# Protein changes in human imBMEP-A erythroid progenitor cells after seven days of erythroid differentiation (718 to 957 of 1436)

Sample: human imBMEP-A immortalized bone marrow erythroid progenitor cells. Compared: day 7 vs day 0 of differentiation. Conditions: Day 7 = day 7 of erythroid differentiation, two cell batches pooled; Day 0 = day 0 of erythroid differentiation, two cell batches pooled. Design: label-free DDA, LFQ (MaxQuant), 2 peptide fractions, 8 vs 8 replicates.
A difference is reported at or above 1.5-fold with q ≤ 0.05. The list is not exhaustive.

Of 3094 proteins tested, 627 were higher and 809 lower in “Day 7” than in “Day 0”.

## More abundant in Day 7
- ACADM [P11310]; 2-fold
- USP14 [P54578]; 2-fold
- SLC1A5 [Q15758]; 2-fold
- RBM24/RBM38 [Q9BX46]; 2-fold
- RTN4 [Q9NQC3]; 2-fold
- SNAPIN [O95295]; 2-fold
- CAPZA1 [P52907]; 2-fold
- ANXA7 [P20073]; 2-fold
- GALE [Q14376]; 2-fold
- DENR [O43583]; 2-fold
- WDR26 [Q9H7D7]; 2-fold
- ADRM1 [Q16186]; 2-fold
- FIS1 [Q9Y3D6]; 2-fold
- LIMS1 [P48059]; 2-fold
- SCAMP4 [Q969E2]; 2-fold
- SCIN [Q9Y6U3]; 2-fold
- GNAQ [P50148]; 2-fold
- MECR [Q9BV79]; 2-fold
- BRCC3 [P46736]; 2-fold
- CTCF [P49711]; 2-fold
- NAPG [Q99747]; 2-fold
- VAMP3 [Q15836]; 2-fold
- THRAP3 [Q9Y2W1]; 2-fold
- ARGLU1 [Q9NWB6]; 2-fold
- PTK2B [Q14289]; 2-fold
- HADHB [P55084]; 2-fold
- BLVRB [P30043]; 2-fold
- BMP2K [Q9NSY1]; 2-fold
- CERT1 [Q9Y5P4]; 2-fold
- ADPRS [Q9NX46]; 2-fold
- SRSF3 [P84103]; 2-fold
- GFUS [Q13630]; 2-fold
- LRRFIP2 [Q9Y608]; 2-fold
- CPVL [Q9H3G5]; 2-fold
- GCLC [P48506]; 2-fold
- TMED10 [P49755]; 2-fold
- SRSF7 [Q16629]; 2-fold
- SNU13 [P55769]; 2-fold
- CHMP5 [Q9NZZ3]; 2-fold
- CDC42 [P60953]; 1.9-fold
- PHGDH [O43175]; 1.9-fold
- ERLEC1 [Q96DZ1]; 1.9-fold
- NSF [P46459]; 1.9-fold
- DLD [P09622]; 1.9-fold
- ETFA [P13804]; 1.9-fold
- SNX12 [Q9UMY4]; 1.9-fold
- DPP3 [Q9NY33]; 1.9-fold
- HDDC2 [Q7Z4H3]; 1.9-fold
- MYH9 [P35579]; 1.9-fold
- TPI1 [P60174]; 1.9-fold
- HSD17B8 [Q92506]; 1.9-fold
- GNB1 [P62873]; 1.9-fold
- CRYZ [Q08257]; 1.9-fold
- TSPO [P30536]; 1.9-fold
- GLOD4 [Q9HC38]; 1.9-fold
- NUP98 [P52948]; 1.9-fold
- QNG1 [Q5T6V5]; 1.9-fold
- YWHAG [P61981]; 1.9-fold
- PDHA1 [P08559]; 1.9-fold
- ACTR3 [P61158]; 1.9-fold
- NUMA1 [Q14980]; 1.9-fold
- EMC2 [Q15006]; 1.9-fold
- VPS11 [Q9H270]; 1.9-fold
- HADH [Q16836]; 1.9-fold
- USP5 [P45974]; 1.9-fold
- PPME1 [Q9Y570]; 1.9-fold
- AMPD3 [Q01432]; 1.9-fold
- TPR [P12270]; 1.9-fold
- NPLOC4 [A0A994J7H4]; 1.9-fold
- SEC61B [P60468]; 1.9-fold
- YWHAZ [P63104]; 1.9-fold
- FABP4/PMP2 [P15090]; 1.9-fold
- GNB2 [P62879]; 1.9-fold
- FCRL3 [Q96P31]; 1.9-fold
- PSMC2 [P35998]; 1.9-fold
- RELA [Q04206]; 1.9-fold
- FUBP1 [Q96AE4]; 1.9-fold
- ACADVL [P49748]; 1.9-fold
- UFD1 [Q92890]; 1.9-fold
- VTA1 [Q9NP79]; 1.9-fold
- ACSF3 [Q4G176]; 1.9-fold
- SEC22B [O75396]; 1.9-fold
- HGS [O14964]; 1.9-fold
- SPCS1 [Q9Y6A9]; 1.9-fold
- GLUD1/GLUD2 [P00367]; 1.9-fold
- NANS [Q9NR45]; 1.9-fold
- EZR [P15311]; 1.9-fold
- GNA13 [Q14344]; 1.8-fold
- PIP4K2A [P48426]; 1.8-fold
- AKR1C3 [P42330]; 1.8-fold
- ASS1 [P00966]; 1.8-fold
- TM9SF3 [Q9HD45]; 1.8-fold
- PRPF3 [O43395]; 1.8-fold
- GSTM3 [P21266]; 1.8-fold
- TMEM63B [Q5T3F8]; 1.8-fold
- YKT6 [O15498]; 1.8-fold
- DEK [P35659]; 1.8-fold
- SUCLG1 [P53597]; 1.8-fold
- TANGO2 [Q6ICL3]; 1.8-fold
- OTUB1 [Q96FW1]; 1.8-fold
- PPP4R3B [Q5MIZ7]; 1.8-fold
- RHOG [P84095]; 1.8-fold
- TSSC4 [Q9Y5U2]; 1.8-fold
- PGP [A6NDG6]; 1.8-fold
- TST [Q16762]; 1.8-fold
- CPPED1 [Q9BRF8]; 1.8-fold
- MAGEB2 [O15479]; 1.8-fold
- RIC8A [Q9NPQ8]; 1.8-fold
- BOLA2 [Q9H3K6]; 1.8-fold
- NRAS/HRAS/KRAS [P01111]; 1.8-fold
- PTPA [Q15257]; 1.8-fold
- YWHAE [P62258]; 1.8-fold
- SPNS1 [Q9H2V7]; 1.8-fold
- VASP [P50552]; 1.8-fold
- ERLIN2 [O94905]; 1.8-fold
- MDH2 [P40926]; 1.8-fold
- MESD [Q14696]; 1.8-fold
- PYM1 [Q9BRP8]; 1.8-fold
- OXSR1 [O95747]; 1.8-fold
- SIGMAR1 [Q99720]; 1.8-fold

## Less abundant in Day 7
- TDP2 [O95551]; 2.9-fold
- SLC4A1AP [Q9BWU0]; 2.9-fold
- TXNL4A [P83876]; 2.9-fold
- RWDD4 [Q6NW29]; 2.9-fold
- TIMM50 [Q3ZCQ8]; 2.9-fold
- TNPO3 [Q9Y5L0]; 2.9-fold
- VRK1 [Q99986]; 2.9-fold
- TRIM28 [Q13263]; 2.9-fold
- ALDH18A1 [P54886]; 2.9-fold
- MRPL4 [Q9BYD3]; 2.9-fold
- BZW2 [Q9Y6E2]; 2.9-fold
- RPL9 [P32969]; 2.9-fold
- MTHFD2 [P13995]; 2.9-fold
- PSME3 [P61289]; 2.9-fold
- ANKMY2 [Q8IV38]; 2.9-fold
- AP3B1 [O00203]; 2.9-fold
- PAIP1 [Q9H074]; 2.9-fold
- MRPS30 [Q9NP92]; 2.9-fold
- RTF1 [Q92541]; 2.9-fold
- RPL12 [P30050]; 2.8-fold
- SMARCA4 [P51532]; 2.8-fold
- POP1 [Q99575]; 2.8-fold
- SLK [Q9H2G2]; 2.8-fold
- POLR2E [P19388]; 2.8-fold
- WDR12 [Q9GZL7]; 2.8-fold
- ACAA1 [P09110]; 2.8-fold
- CDC23 [Q9UJX2]; 2.8-fold
- NIFK [Q9BYG3]; 2.8-fold
- MRPL37 [Q9BZE1]; 2.8-fold
- NUDT1 [P36639]; 2.8-fold
- MRPS10 [P82664]; 2.8-fold
- RPS20 [P60866]; 2.8-fold
- RPL10A [P62906]; 2.8-fold
- PPM1G [O15355]; 2.8-fold
- NOP2 [P46087]; 2.7-fold
- PNO1 [Q9NRX1]; 2.7-fold
- ISY1 [Q9ULR0]; 2.7-fold
- RSL1D1 [O76021]; 2.7-fold
- SUPT4H1 [P63272]; 2.7-fold
- RAB3GAP2 [Q9H2M9]; 2.7-fold
- SNRPF [P62306]; 2.7-fold
- MRPS7 [Q9Y2R9]; 2.7-fold
- PUM1 [Q14671]; 2.7-fold
- EXOSC9 [Q06265]; 2.7-fold
- KPNA3 [O00505]; 2.7-fold
- MCAT [Q8IVS2]; 2.7-fold
- SMARCA5 [O60264]; 2.7-fold
- PCID2 [Q5JVF3]; 2.7-fold
- ARMC8 [Q8IUR7]; 2.7-fold
- PPP1CC [P36873]; 2.6-fold
- BTK [Q06187]; 2.6-fold
- KNOP1 [Q1ED39]; 2.6-fold
- SBDS [Q9Y3A5]; 2.6-fold
- UTP4 [Q969X6]; 2.6-fold
- NPM3 [O75607]; 2.6-fold
- RNF126 [Q9BV68]; 2.6-fold
- MRPS18B [Q9Y676]; 2.6-fold
- RLIG1 [Q8N999]; 2.6-fold
- IGF2BP3 [O00425]; 2.6-fold
- IPO9 [Q96P70]; 2.6-fold
- MRPL24 [Q96A35]; 2.6-fold
- TUBB [P07437]; 2.6-fold
- POLR1G [O15446]; 2.6-fold
- NUP43 [Q8NFH3]; 2.6-fold
- RBM3 [P98179]; 2.6-fold
- PDCD10 [Q9BUL8]; 2.6-fold
- SPR [P35270]; 2.6-fold
- RNF113A [O15541]; 2.6-fold
- USP39 [Q53GS9]; 2.6-fold
- POLR2C [P19387]; 2.6-fold
- TRIM25 [Q14258]; 2.6-fold
- HCCS [P53701]; 2.6-fold
- RPS2 [P15880]; 2.5-fold
- EHBP1L1 [Q8N3D4]; 2.5-fold
- SCP2 [P22307]; 2.5-fold
- TNPO2 [O14787]; 2.5-fold
- RPS23 [P62266]; 2.5-fold
- G3BP1 [Q13283]; 2.5-fold
- RPL23 [P62829]; 2.5-fold
- AP3M1 [Q9Y2T2]; 2.5-fold
- POLR1C [O15160]; 2.5-fold
- MRPL44 [Q9H9J2]; 2.5-fold
- TSG101 [Q99816]; 2.5-fold
- RPL37A [P61513]; 2.5-fold
- ARIH2 [O95376]; 2.5-fold
- VPS37B [Q9H9H4]; 2.5-fold
- KIAA1143 [Q96AT1]; 2.5-fold
- RBMY1C/RBMY1A1/RBMY1F/… [P0DJD4]; 2.5-fold
- RPL24 [P83731]; 2.5-fold
- DDX39A [O00148]; 2.5-fold
- RPS3 [P23396]; 2.5-fold
- GATAD2A [Q86YP4]; 2.5-fold
- PPP6R3 [Q5H9R7]; 2.5-fold
- POLR1F [Q3B726]; 2.5-fold
- CIAPIN1 [Q6FI81]; 2.5-fold
- DNAJB6 [O75190]; 2.5-fold
- DUS3L [Q96G46]; 2.5-fold
- SEC16A [O15027]; 2.5-fold
- MRPL21 [Q7Z2W9]; 2.5-fold
- HSPA4L [O95757]; 2.4-fold
- PAAF1 [Q9BRP4]; 2.4-fold
- HDAC1 [Q13547]; 2.4-fold
- GCAT [O75600]; 2.4-fold
- CMTR1 [Q8N1G2]; 2.4-fold
- SMNDC1 [O75940]; 2.4-fold
- PLIN2 [Q99541]; 2.4-fold
- EPS15 [P42566]; 2.4-fold
- ACTN4 [O43707]; 2.4-fold
- SIL1 [Q9H173]; 2.4-fold
- ZFR [Q96KR1]; 2.4-fold
- ITGA4 [P13612]; 2.4-fold
- PDE12 [Q6L8Q7]; 2.4-fold
- EIF4A1 [P60842]; 2.4-fold
- PTRH2 [Q9Y3E5]; 2.4-fold
- RPL5 [P46777]; 2.4-fold
- PRPF38B [Q5VTL8]; 2.4-fold
- RPL35 [P42766]; 2.4-fold
- MPHOSPH10 [O00566]; 2.4-fold
- ACTL6A [O96019]; 2.4-fold
- THOC6 [Q86W42]; 2.4-fold